m-Coumaric acid

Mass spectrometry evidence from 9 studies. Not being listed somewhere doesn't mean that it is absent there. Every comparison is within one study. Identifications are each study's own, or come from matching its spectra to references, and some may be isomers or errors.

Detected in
- urine (Homo sapiens) | 4 studies
- blood plasma (Homo sapiens) | 1 study
- saliva (Homo sapiens) | 1 study
- blood serum (Mus musculus) | 1 study
- feces (microbial community with Homo sapiens) | 1 study

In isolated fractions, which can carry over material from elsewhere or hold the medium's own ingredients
- reactor water, culture medium (microbial community) | 1 study

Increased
- 48 h vs 6 h of growth in CHG medium — anaerobic liquid cultures of Fusobacterium nucleatum (cells and medium) — 21-fold (n=3)
- 48 h vs 6 h of growth in Gifu medium — anaerobic liquid cultures of Fusobacterium nucleatum (cells and medium) — 5.1-fold (n=3)
- 48 h vs 6 h of growth in Mega medium — anaerobic liquid cultures of Fusobacterium nucleatum (cells and medium) — 16-fold (n=3)